MET6 5-methyltetrahydropteroyltriglutamate--homocysteine methyltransferase in Candida albicans

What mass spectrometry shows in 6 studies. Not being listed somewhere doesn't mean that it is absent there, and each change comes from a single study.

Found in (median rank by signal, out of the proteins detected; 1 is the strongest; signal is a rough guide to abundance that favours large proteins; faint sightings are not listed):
  cultured cells  rank 20 of 3400 (4 studies, 3 to 98)
  bone marrow-derived macrophages (Mus musculus with Candida albicans)  rank 140 of 9300 (1 study)

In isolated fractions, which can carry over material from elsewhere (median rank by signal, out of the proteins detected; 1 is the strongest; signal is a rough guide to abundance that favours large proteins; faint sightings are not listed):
  biofilm, extracellular vesicles  rank 85 of 400 (1 study)

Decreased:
  Candida albicans SC5314 cells; Spider medium vs YNB minimal medium: 3.4-fold (n=4)